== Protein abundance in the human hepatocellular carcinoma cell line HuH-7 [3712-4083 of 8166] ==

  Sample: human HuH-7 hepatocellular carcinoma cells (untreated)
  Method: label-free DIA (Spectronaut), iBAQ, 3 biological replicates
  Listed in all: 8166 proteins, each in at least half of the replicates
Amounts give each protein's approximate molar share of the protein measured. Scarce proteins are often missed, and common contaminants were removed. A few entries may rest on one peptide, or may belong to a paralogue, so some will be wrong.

3712. HIGD2A HIG1 domain family member 2A, mitochondrial; 11 ppm
3713. TRMT2A tRNA (uracil-5-)-methyltransferase homolog A; 11 ppm
3714. ATP6AP1 V-type proton ATPase subunit S1; 11 ppm
3715. TFIP11 Tuftelin-interacting protein 11; 11 ppm
3716. RAD51AP1 RAD51-associated protein 1; 11 ppm
3717. DDX59 Probable ATP-dependent RNA helicase DDX59; 11 ppm
3718. RBM27 RNA-binding protein 27; 11 ppm
3719. MSRA Mitochondrial peptide methionine sulfoxide reductase; 11 ppm
3720. TARBP2 RISC-loading complex subunit TARBP2; 11 ppm
3721. RBM7 RNA-binding protein 7; 11 ppm
3722. PRAF2 PRA1 family protein 2; 11 ppm
3723. AARS2 Alanine--tRNA ligase, mitochondrial; 11 ppm
3724. USP47 Ubiquitin carboxyl-terminal hydrolase 47; 11 ppm
3725. RFK Riboflavin kinase; 11 ppm
3726. FHL3 Four and a half LIM domains protein 3; 11 ppm
3727. CHUK Inhibitor of nuclear factor kappa-B kinase subunit alpha; 11 ppm
3728. PLK1 Serine/threonine-protein kinase PLK1; 11 ppm
3729. FKBP15 FK506-binding protein 15; 11 ppm
3730. HGFAC Hepatocyte growth factor activator serine protease; 11 ppm
3731. POFUT2 GDP-fucose protein O-fucosyltransferase 2; 11 ppm
3732. BCL7B B-cell CLL/lymphoma 7 protein family member B; 11 ppm
3733. STARD7 StAR-related lipid transfer protein 7, mitochondrial; 11 ppm
3734. UBE2B Ubiquitin-conjugating enzyme E2 B; 11 ppm
3735. CHD8 Chromodomain-helicase-DNA-binding protein 8; 11 ppm
3736. RAB29 Ras-related protein Rab-7L1; 11 ppm
3737. BAIAP2 BAR/IMD domain-containing adapter protein 2; 11 ppm
3738. SNX7 Sorting nexin-7; 11 ppm
3739. AGPAT1 1-acyl-sn-glycerol-3-phosphate acyltransferase alpha; 11 ppm
3740. OTULIN Ubiquitin thioesterase otulin; 11 ppm
3741. OARD1 ADP-ribose glycohydrolase OARD1; 11 ppm
3742. SMARCA2 SWI/SNF-related matrix-associated actin-dependent regulator of chromatin subfamily A member 2; 11 ppm
3743. PSMD10 26S proteasome non-ATPase regulatory subunit 10; 11 ppm
3744. EIPR1 EARP and GARP complex-interacting protein 1; 11 ppm
3745. PTS 6-pyruvoyl tetrahydrobiopterin synthase; 11 ppm
3746. PGM2L1 Glucose 1,6-bisphosphate synthase; 11 ppm
3747. WDR48 WD repeat-containing protein 48; 11 ppm
3748. KNSTRN Small kinetochore-associated protein; 11 ppm
3749. MON2 Protein MON2 homolog; 11 ppm
3750. LRBA Lipopolysaccharide-responsive and beige-like anchor protein; 11 ppm
3751. RAF1 RAF proto-oncogene serine/threonine-protein kinase; 11 ppm
3752. SUSD2 Sushi domain-containing protein 2; 11 ppm
3753. PEX13 Peroxisomal membrane protein PEX13; 11 ppm
3754. SH3BP1 SH3 domain-binding protein 1; 11 ppm
3755. STRIP1 Striatin-interacting protein 1; 11 ppm
3756. CEBPZ CCAAT/enhancer-binding protein zeta; 11 ppm
3757. PAAF1 Proteasomal ATPase-associated factor 1; 11 ppm
3758. TOR4A Torsin-4A; 11 ppm
3759. COQ8A Atypical kinase COQ8A, mitochondrial; 11 ppm
3760. STX17 Syntaxin-17; 11 ppm
3761. ARRB1 Beta-arrestin-1; 11 ppm
3762. MMTAG2 Multiple myeloma tumor-associated protein 2; 11 ppm
3763. RRP7A Ribosomal RNA-processing protein 7 homolog A; 10 ppm
3764. ZNF622 Cytoplasmic 60S subunit biogenesis factor ZNF622; 10 ppm
3765. AP1S2 AP-1 complex subunit sigma-2; 10 ppm
3766. THOC2 THO complex subunit 2; 10 ppm
3767. GNAQ Guanine nucleotide-binding protein G(q) subunit alpha; 10 ppm
3768. VPS52 Vacuolar protein sorting-associated protein 52 homolog; 10 ppm
3769. PAK1IP1 p21-activated protein kinase-interacting protein 1; 10 ppm
3770. ISG20 Interferon-stimulated gene 20 kDa protein; 10 ppm
3771. CAVIN1 Caveolae-associated protein 1; 10 ppm
3772. MFN2 Mitofusin-2; 10 ppm
3773. TCF25 Ribosome quality control complex subunit TCF25; 10 ppm
3774. RBPMS2 RNA-binding protein with multiple splicing 2; 10 ppm
3775. BICD2 Protein bicaudal D homolog 2; 10 ppm
3776. ARHGAP17 Rho GTPase-activating protein 17; 10 ppm
3777. EARS2 Nondiscriminating glutamyl-tRNA synthetase EARS2, mitochondrial; 10 ppm
3778. NUB1 NEDD8 ultimate buster 1; 10 ppm
3779. EPB41 Protein 4.1; 10 ppm
3780. MACF1 Microtubule-actin cross-linking factor 1, isoforms 1/2/3/4/5; 10 ppm
3781. PHC2 Polyhomeotic-like protein 2; 10 ppm
3782. BAG4 BAG family molecular chaperone regulator 4; 10 ppm
3783. PPP1R10 Serine/threonine-protein phosphatase 1 regulatory subunit 10; 10 ppm
3784. RCL1 RNA 3'-terminal phosphate cyclase-like protein; 10 ppm
3785. VPS45 Vacuolar protein sorting-associated protein 45; 10 ppm
3786. TMTC3 Protein O-mannosyl-transferase TMTC3; 10 ppm
3787. PHF23 PHD finger protein 23; 10 ppm
3788. APOL2 Apolipoprotein L2; 10 ppm
3789. KCTD5 BTB/POZ domain-containing protein KCTD5; 10 ppm
3790. ITM2B Integral membrane protein 2B; 10 ppm
3791. RTF2 Replication termination factor 2; 10 ppm
3792. APIP Methylthioribulose-1-phosphate dehydratase; 10 ppm
3793. POLE4 DNA polymerase epsilon subunit 4; 10 ppm
3794. UQCC3 Ubiquinol-cytochrome-c reductase complex assembly factor 3; 10 ppm
3795. HINT3 Adenosine 5'-monophosphoramidase HINT3; 10 ppm
3796. SUN2 SUN domain-containing protein 2; 10 ppm
3797. COL2A1 Collagen alpha-1(II) chain; 10 ppm
3798. THOC5 THO complex subunit 5; 10 ppm
3799. MAP7D3 MAP7 domain-containing protein 3; 10 ppm
3800. PHYH Phytanoyl-CoA dioxygenase, peroxisomal; 10 ppm
3801. UTP11 Probable U3 small nucleolar RNA-associated protein 11; 10 ppm
3802. CTNNBIP1 Beta-catenin-interacting protein 1; 10 ppm
3803. MAP2K7 Dual specificity mitogen-activated protein kinase kinase 7; 10 ppm
3804. JAG1 Protein jagged-1; 10 ppm
3805. MTFR1L Mitochondrial fission regulator 1-like; 10 ppm
3806. KMT2E Inactive histone-lysine N-methyltransferase 2E; 10 ppm
3807. RIF1 Telomere-associated protein RIF1; 10 ppm
3808. GNPAT Dihydroxyacetone phosphate acyltransferase; 10 ppm
3809. THAP11 THAP domain-containing protein 11; 10 ppm
3810. DERL2 Derlin-2; 10 ppm
3811. GATA4 Transcription factor GATA-4; 10 ppm
3812. HSP90AA4P Putative heat shock protein HSP 90-alpha A4; 10 ppm
3813. MXRA8 Matrix remodeling-associated protein 8; 10 ppm
3814. MAGEB2 Melanoma-associated antigen B2; 10 ppm
3815. GSDME Gasdermin-E; 10 ppm
3816. PBRM1 Protein polybromo-1; 10 ppm
3817. CRTC1 CREB-regulated transcription coactivator 1; 10 ppm
3818. PEX14 Peroxisomal membrane protein PEX14; 10 ppm
3819. ZMYM3 Zinc finger MYM-type protein 3; 10 ppm
3820. WDR43 WD repeat-containing protein 43; 10 ppm
3821. PRP4K Serine/threonine-protein kinase PRP4 homolog; 10 ppm
3822. CDC23 Cell division cycle protein 23 homolog; 10 ppm
3823. WDR91 WD repeat-containing protein 91; 10 ppm
3824. HIC2 Hypermethylated in cancer 2 protein; 10 ppm
3825. TTC5 Tetratricopeptide repeat protein 5; 10 ppm
3826. RBMS1 RNA-binding motif, single-stranded-interacting protein 1; 10 ppm
3827. TBL1X F-box-like/WD repeat-containing protein TBL1X; 10 ppm
3828. CRLF3 Cytokine receptor-like factor 3; 10 ppm
3829. UBQLN2 Ubiquilin-2; 10 ppm
3830. UTP3 Something about silencing protein 10; 10 ppm
3831. HMCES Abasic site processing protein HMCES; 10 ppm
3832. PPP4R3B Serine/threonine-protein phosphatase 4 regulatory subunit 3B; 10 ppm
3833. MAP2K6 Dual specificity mitogen-activated protein kinase kinase 6; 10 ppm
3834. DTNA Dystrobrevin alpha; 10 ppm
3835. DNAJC17 DnaJ homolog subfamily C member 17; 10 ppm
3836. TIMM29 Mitochondrial import inner membrane translocase subunit Tim29; 10 ppm
3837. GOLPH3L Golgi phosphoprotein 3-like; 10 ppm
3838. SMIM12 Small integral membrane protein 12; 10 ppm
3839. CAAP1 Caspase activity and apoptosis inhibitor 1; 10 ppm
3840. TELO2 Telomere length regulation protein TEL2 homolog; 10 ppm
3841. STK17A Serine/threonine-protein kinase 17A; 10 ppm
3842. AKT2 RAC-beta serine/threonine-protein kinase; 10 ppm
3843. UBE4A Ubiquitin conjugation factor E4 A; 10 ppm
3844. ITGB5 Integrin beta-5; 10 ppm
3845. GHDC GH3 domain-containing protein; 10 ppm
3846. CCDC59 Thyroid transcription factor 1-associated protein 26; 10 ppm
3847. CHDH Choline dehydrogenase, mitochondrial; 10 ppm
3848. GLE1 mRNA export factor GLE1; 10 ppm
3849. NUDT9 ADP-ribose pyrophosphatase, mitochondrial; 10 ppm
3850. INTS11 Integrator complex subunit 11; 10 ppm
3851. EPB41L3 Band 4.1-like protein 3; 10 ppm
3852. CORO7 Coronin-7; 10 ppm
3853. SPNS1 Protein spinster homolog 1; 10 ppm
3854. RAB11FIP4 Rab11 family-interacting protein 4; 10 ppm
3855. SURF6 Surfeit locus protein 6; 10 ppm
3856. HAPLN1 Hyaluronan and proteoglycan link protein 1; 10 ppm
3857. BCL7C B-cell CLL/lymphoma 7 protein family member C; 10 ppm
3858. UTP4 U3 small nucleolar RNA-associated protein 4 homolog; 10 ppm
3859. ETNPPL Ethanolamine-phosphate phospho-lyase; 10 ppm
3860. RASSF8 Ras association domain-containing protein 8; 9.9 ppm, seen in 2 of 3
3861. COMMD10 COMM domain-containing protein 10; 9.9 ppm
3862. ATAD1 Outer mitochondrial transmembrane helix translocase; 9.9 ppm
3863. BSDC1 BSD domain-containing protein 1; 9.9 ppm
3864. RABEPK Rab9 effector protein with kelch motifs; 9.9 ppm
3865. CADM4 Cell adhesion molecule 4; 9.9 ppm
3866. MAP3K20 Mitogen-activated protein kinase kinase kinase 20; 9.9 ppm
3867. QSOX2 Sulfhydryl oxidase 2; 9.9 ppm
3868. YEATS4 YEATS domain-containing protein 4; 9.9 ppm
3869. TBK1 Serine/threonine-protein kinase TBK1; 9.9 ppm
3870. ELP5 Elongator complex protein 5; 9.9 ppm
3871. PARP2 Poly [ADP-ribose] polymerase 2; 9.9 ppm
3872. SLC35A2 UDP-galactose translocator; 9.9 ppm
3873. LANCL2 LanC-like protein 2; 9.9 ppm
3874. WDR26 WD repeat-containing protein 26; 9.9 ppm
3875. SDE2 Splicing regulator SDE2; 9.9 ppm
3876. SCLY Selenocysteine lyase; 9.9 ppm
3877. CEP170 Centrosomal protein of 170 kDa; 9.9 ppm
3878. TP53 Cellular tumor antigen p53; 9.9 ppm
3879. BCR Breakpoint cluster region protein; 9.9 ppm
3880. TMEM68 DGAT1/2-independent enzyme synthesizing storage lipids; 9.9 ppm
3881. ITM2C Integral membrane protein 2C; 9.9 ppm
3882. CAMSAP3 Calmodulin-regulated spectrin-associated protein 3; 9.9 ppm
3883. HPS5 BLOC-2 complex member HPS5; 9.8 ppm
3884. CMBL Carboxymethylenebutenolidase homolog; 9.8 ppm
3885. KBTBD12 Kelch repeat and BTB domain-containing protein 12; 9.8 ppm
3886. VPS51 Vacuolar protein sorting-associated protein 51 homolog; 9.8 ppm
3887. FNBP4 Formin-binding protein 4; 9.8 ppm
3888. EML1 Echinoderm microtubule-associated protein-like 1; 9.8 ppm
3889. TRIM56 E3 ubiquitin-protein ligase TRIM56; 9.8 ppm
3890. CUL4A Cullin-4A; 9.8 ppm
3891. FBXL12 F-box/LRR-repeat protein 12; 9.8 ppm
3892. POLB DNA polymerase beta; 9.8 ppm
3893. RABGAP1 Rab GTPase-activating protein 1; 9.8 ppm
3894. RBM12B RNA-binding protein 12B; 9.8 ppm
3895. FLAD1 FAD synthase; 9.8 ppm
3896. RCOR3 REST corepressor 3; 9.8 ppm
3897. PRKAB1 5'-AMP-activated protein kinase subunit beta-1; 9.8 ppm
3898. HSD17B7 3-keto-steroid reductase/17-beta-hydroxysteroid dehydrogenase 7; 9.7 ppm
3899. POLR3G DNA-directed RNA polymerase III subunit RPC7; 9.7 ppm
3900. POLR1A DNA-directed RNA polymerase I subunit RPA1; 9.7 ppm
3901. CEP55 Centrosomal protein of 55 kDa; 9.7 ppm
3902. OCRL Inositol polyphosphate 5-phosphatase OCRL; 9.7 ppm
3903. DIS3L2 DIS3-like exonuclease 2; 9.7 ppm
3904. LCLAT1 Lysocardiolipin acyltransferase 1; 9.7 ppm
3905. POLA2 DNA polymerase alpha subunit B; 9.7 ppm
3906. POLR3K DNA-directed RNA polymerase III subunit RPC10; 9.7 ppm
3907. PARN Poly(A)-specific ribonuclease PARN; 9.7 ppm
3908. ELAVL2 ELAV-like protein 2; 9.7 ppm
3909. BOLA3 BolA-like protein 3; 9.7 ppm
3910. ABHD17B Alpha/beta hydrolase domain-containing protein 17B; 9.7 ppm
3911. RBIS Ribosomal biogenesis factor; 9.7 ppm
3912. GNL3L Guanine nucleotide-binding protein-like 3-like protein; 9.7 ppm
3913. INTS13 Integrator complex subunit 13; 9.7 ppm
3914. VCPIP1 Deubiquitinating protein VCPIP1; 9.7 ppm
3915. PDSS2 All trans-polyprenyl-diphosphate synthase PDSS2; 9.7 ppm
3916. FRRS1 Ferric-chelate reductase 1; 9.7 ppm
3917. NDUFAF1 Complex I intermediate-associated protein 30, mitochondrial; 9.7 ppm
3918. LIMD2 LIM domain-containing protein 2; 9.7 ppm
3919. ARHGEF16 Rho guanine nucleotide exchange factor 16; 9.6 ppm
3920. CD47 Leukocyte surface antigen CD47; 9.6 ppm
3921. ESS2 Splicing factor ESS-2 homolog; 9.6 ppm
3922. ERGIC2 Endoplasmic reticulum-Golgi intermediate compartment protein 2; 9.6 ppm
3923. NSL1 Kinetochore-associated protein NSL1 homolog; 9.6 ppm
3924. CDIPT CDP-diacylglycerol--inositol 3-phosphatidyltransferase; 9.6 ppm
3925. FAM133B Protein FAM133B; 9.6 ppm
3926. PPP3R1 Calcineurin subunit B type 1; 9.6 ppm
3927. CEBPG CCAAT/enhancer-binding protein gamma; 9.6 ppm
3928. MBD2 Methyl-CpG-binding domain protein 2; 9.6 ppm
3929. NRP1 Neuropilin-1; 9.6 ppm
3930. LRRC20 Leucine-rich repeat-containing protein 20; 9.5 ppm
3931. EXOC3 Exocyst complex component 3; 9.5 ppm
3932. HECTD3 E3 ubiquitin-protein ligase HECTD3; 9.5 ppm
3933. MEA1 Male-enhanced antigen 1; 9.5 ppm
3934. GNB1L Guanine nucleotide-binding protein subunit beta-like protein 1; 9.5 ppm
3935. CC2D1B Coiled-coil and C2 domain-containing protein 1B; 9.5 ppm
3936. SS18 Protein SSXT; 9.5 ppm
3937. ZC3H4 Zinc finger CCCH domain-containing protein 4; 9.5 ppm
3938. POM121C Nuclear envelope pore membrane protein POM 121C; 9.5 ppm
3939. MTMR6 Phosphatidylinositol-3,5-bisphosphate 3-phosphatase MTMR6; 9.5 ppm
3940. DHX36 ATP-dependent DNA/RNA helicase DHX36; 9.5 ppm
3941. NPC1 NPC intracellular cholesterol transporter 1; 9.5 ppm
3942. NEDD1 Protein NEDD1; 9.5 ppm
3943. GPHN Gephyrin; 9.5 ppm
3944. UXT Protein UXT; 9.5 ppm
3945. PRTFDC1 Phosphoribosyltransferase domain-containing protein 1; 9.4 ppm
3946. NUDCD3 NudC domain-containing protein 3; 9.4 ppm
3947. CD151 CD151 antigen; 9.4 ppm
3948. INO80C INO80 complex subunit C; 9.4 ppm
3949. TOR1A Torsin-1A; 9.4 ppm
3950. UBR5 E3 ubiquitin-protein ligase UBR5; 9.4 ppm
3951. B4GALT4 Beta-1,4-galactosyltransferase 4; 9.4 ppm
3952. MAP7D1 MAP7 domain-containing protein 1; 9.4 ppm
3953. FMR1 Fragile X messenger ribonucleoprotein 1; 9.4 ppm
3954. CUTC Copper homeostasis protein cutC homolog; 9.4 ppm
3955. TRIM26 Tripartite motif-containing protein 26; 9.4 ppm
3956. CENPP Centromere protein P; 9.4 ppm
3957. BRI3BP BRI3-binding protein; 9.4 ppm
3958. ORC5 Origin recognition complex subunit 5; 9.4 ppm
3959. YIPF3 Protein YIPF3; 9.4 ppm
3960. MTOR Serine/threonine-protein kinase mTOR; 9.4 ppm
3961. TMEM41A Transmembrane protein 41A; 9.4 ppm
3962. PWP2 Periodic tryptophan protein 2 homolog; 9.3 ppm
3963. EXOC4 Exocyst complex component 4; 9.3 ppm
3964. CDK5RAP1 Mitochondrial tRNA methylthiotransferase CDK5RAP1; 9.3 ppm
3965. CHAMP1 Chromosome alignment-maintaining phosphoprotein 1; 9.3 ppm
3966. FASTKD5 FAST kinase domain-containing protein 5, mitochondrial; 9.3 ppm
3967. CCDC167 Coiled-coil domain-containing protein 167; 9.3 ppm
3968. FABP3 Fatty acid-binding protein, heart; 9.3 ppm
3969. DSG2 Desmoglein-2; 9.3 ppm
3970. TCEA3 Transcription elongation factor A protein 3; 9.3 ppm
3971. TIMMDC1 Complex I assembly factor TIMMDC1, mitochondrial; 9.3 ppm
3972. SKIC3 Superkiller complex protein 3; 9.3 ppm
3973. PLA2G15 Lysosomal phospholipase A and acyltransferase; 9.3 ppm
3974. SELENOS Selenoprotein S; 9.3 ppm
3975. TUBGCP3 Gamma-tubulin complex component 3; 9.3 ppm
3976. LRCH4 Leucine-rich repeat and calponin homology domain-containing protein 4; 9.3 ppm
3977. SRPK1 SRSF protein kinase 1; 9.3 ppm
3978. SCO2 Protein SCO2 homolog, mitochondrial; 9.3 ppm
3979. UBAC2 Ubiquitin-associated domain-containing protein 2; 9.3 ppm
3980. SMARCD2 SWI/SNF-related matrix-associated actin-dependent regulator of chromatin subfamily D member 2; 9.3 ppm
3981. VPS33A Vacuolar protein sorting-associated protein 33A; 9.3 ppm
3982. CTU2 Cytoplasmic tRNA 2-thiolation protein 2; 9.3 ppm
3983. GEMIN7 Gem-associated protein 7; 9.3 ppm
3984. C15orf40 UPF0235 protein C15orf40; 9.3 ppm
3985. WRNIP1 ATPase WRNIP1; 9.2 ppm
3986. ODR4 Protein odr-4 homolog; 9.2 ppm
3987. MRPL10 Large ribosomal subunit protein uL10m; 9.2 ppm
3988. SPATS2 Spermatogenesis-associated serine-rich protein 2; 9.2 ppm
3989. NOL11 Nucleolar protein 11; 9.2 ppm
3990. CXorf38 Uncharacterized protein CXorf38; 9.2 ppm
3991. TOR1B Torsin-1B; 9.2 ppm
3992. UBE3A Ubiquitin-protein ligase E3A; 9.2 ppm
3993. TDP2 Tyrosyl-DNA phosphodiesterase 2; 9.2 ppm
3994. WDFY1 WD repeat and FYVE domain-containing protein 1; 9.2 ppm
3995. RWDD1 RWD domain-containing protein 1; 9.2 ppm
3996. GSK3A Glycogen synthase kinase-3 alpha; 9.2 ppm
3997. CALCOCO2 Calcium-binding and coiled-coil domain-containing protein 2; 9.2 ppm
3998. VPS18 Vacuolar protein sorting-associated protein 18 homolog; 9.1 ppm
3999. BRMS1 Breast cancer metastasis-suppressor 1; 9.1 ppm
4000. RANBP9 Ran-binding protein 9; 9.1 ppm
4001. FXN Frataxin, mitochondrial; 9.1 ppm
4002. DHX29 ATP-dependent RNA helicase DHX29; 9.1 ppm
4003. TP53BP2 Apoptosis-stimulating of p53 protein 2; 9.1 ppm
4004. STXBP4 Syntaxin-binding protein 4; 9.1 ppm
4005. METTL16 RNA N(6)-adenosine-methyltransferase METTL16; 9.1 ppm
4006. INSL6 Insulin-like peptide INSL6; 9.1 ppm
4007. RBM19 Probable RNA-binding protein 19; 9.1 ppm
4008. FAM177A1 Protein FAM177A1; 9.1 ppm
4009. ERBIN Erbin; 9.1 ppm
4010. PTAR1 Protein prenyltransferase alpha subunit repeat-containing protein 1; 9.1 ppm
4011. FAM114A2 Protein FAM114A2; 9.1 ppm
4012. SMARCC2 SWI/SNF complex subunit SMARCC2; 9.1 ppm
4013. SLC17A5 Sialin; 9.1 ppm
4014. SIGMAR1 Sigma non-opioid intracellular receptor 1; 9.1 ppm
4015. GLUD2 Glutamate dehydrogenase 2, mitochondrial; 9 ppm
4016. POMK Protein O-mannose kinase; 9 ppm
4017. GFM2 Ribosome-releasing factor 2, mitochondrial; 9 ppm
4018. SELENOF Selenoprotein F; 9 ppm
4019. ESPN Espin; 9 ppm
4020. MED17 Mediator of RNA polymerase II transcription subunit 17; 9 ppm
4021. MMS19 MMS19 nucleotide excision repair protein homolog; 9 ppm
4022. MKLN1 Muskelin; 9 ppm
4023. SLC35E1 Solute carrier family 35 member E1; 9 ppm
4024. OSBPL3 Oxysterol-binding protein-related protein 3; 9 ppm
4025. BRCC3 Lys-63-specific deubiquitinase BRCC36; 9 ppm
4026. RCE1 CAAX prenyl protease 2; 9 ppm
4027. BIN3 Bridging integrator 3; 9 ppm
4028. VAMP5 Vesicle-associated membrane protein 5; 9 ppm
4029. ST3GAL6 Type 2 lactosamine alpha-2,3-sialyltransferase; 9 ppm
4030. PANK4 4'-phosphopantetheine phosphatase; 9 ppm
4031. DIDO1 Death-inducer obliterator 1; 8.9 ppm
4032. UBP1 Upstream-binding protein 1; 8.9 ppm
4033. GTF3C1 General transcription factor 3C polypeptide 1; 8.9 ppm
4034. KDELR3 ER lumen protein-retaining receptor 3; 8.9 ppm
4035. USP8 Ubiquitin carboxyl-terminal hydrolase 8; 8.9 ppm
4036. MED11 Mediator of RNA polymerase II transcription subunit 11; 8.9 ppm
4037. TMEM63A Mechanosensitive cation channel TMEM63A; 8.9 ppm
4038. SSNA1 Microtubule nucleation factor SSNA1; 8.9 ppm
4039. DENND1A DENN domain-containing protein 1A; 8.9 ppm
4040. EHBP1 EH domain-binding protein 1; 8.9 ppm
4041. ATP2C1 Calcium-transporting ATPase type 2C member 1; 8.9 ppm
4042. OPA3 Optic atrophy 3 protein; 8.9 ppm
4043. MICAL3 [F-actin]-monooxygenase MICAL3; 8.9 ppm
4044. COG3 Conserved oligomeric Golgi complex subunit 3; 8.9 ppm
4045. ECT2 Protein ECT2; 8.9 ppm
4046. SUPV3L1 ATP-dependent RNA helicase SUPV3L1, mitochondrial; 8.9 ppm
4047. ANKRD46 Ankyrin repeat domain-containing protein 46; 8.9 ppm
4048. EED Polycomb protein EED; 8.9 ppm
4049. NR2F6 Nuclear receptor subfamily 2 group F member 6; 8.8 ppm
4050. MAPK9 Mitogen-activated protein kinase 9; 8.8 ppm
4051. B4GALT7 Beta-1,4-galactosyltransferase 7; 8.8 ppm
4052. TERF2 Telomeric repeat-binding factor 2; 8.8 ppm
4053. WDR45B WD repeat domain phosphoinositide-interacting protein 3; 8.8 ppm
4054. KCMF1 E3 ubiquitin-protein ligase KCMF1; 8.8 ppm
4055. SPTBN2 Spectrin beta chain, non-erythrocytic 2; 8.8 ppm
4056. OPTN Optineurin; 8.8 ppm
4057. PDCL Phosducin-like protein; 8.8 ppm
4058. DNAJB2 DnaJ homolog subfamily B member 2; 8.8 ppm
4059. FRG1 Protein FRG1; 8.8 ppm
4060. SIL1 Nucleotide exchange factor SIL1; 8.8 ppm
4061. IBA57 Iron-sulfur cluster assembly factor IBA57, mitochondrial; 8.8 ppm
4062. SEPTIN8 Septin-8; 8.8 ppm
4063. RCOR1 REST corepressor 1; 8.8 ppm
4064. IKBKG NF-kappa-B essential modulator; 8.8 ppm
4065. BORCS6 BLOC-1-related complex subunit 6; 8.7 ppm
4066. HEATR1 HEAT repeat-containing protein 1; 8.7 ppm
4067. FECH Ferrochelatase, mitochondrial; 8.7 ppm
4068. TBCEL Tubulin-specific chaperone cofactor E-like protein; 8.7 ppm
4069. BIRC5 Baculoviral IAP repeat-containing protein 5; 8.7 ppm
4070. NAA30 N-alpha-acetyltransferase 30; 8.7 ppm
4071. RAC3 Ras-related C3 botulinum toxin substrate 3; 8.7 ppm
4072. JAK1 Tyrosine-protein kinase JAK1; 8.7 ppm
4073. DEGS1 Sphingolipid delta(4)-desaturase DES1; 8.7 ppm
4074. ZFAND5 AN1-type zinc finger protein 5; 8.7 ppm
4075. CPQ Carboxypeptidase Q; 8.7 ppm
4076. DMGDH Dimethylglycine dehydrogenase, mitochondrial; 8.7 ppm
4077. SOWAHC Ankyrin repeat domain-containing protein SOWAHC; 8.7 ppm
4078. WARS2 Tryptophan--tRNA ligase, mitochondrial; 8.7 ppm
4079. PRMT3 Protein arginine N-methyltransferase 3; 8.6 ppm
4080. NGLY1 Peptide-N(4)-(N-acetyl-beta-glucosaminyl)asparagine amidase; 8.6 ppm
4081. VCAM1 Vascular cell adhesion protein 1; 8.6 ppm
4082. MID1 E3 ubiquitin-protein ligase Midline-1; 8.6 ppm
4083. FOXA2 Hepatocyte nuclear factor 3-beta; 8.6 ppm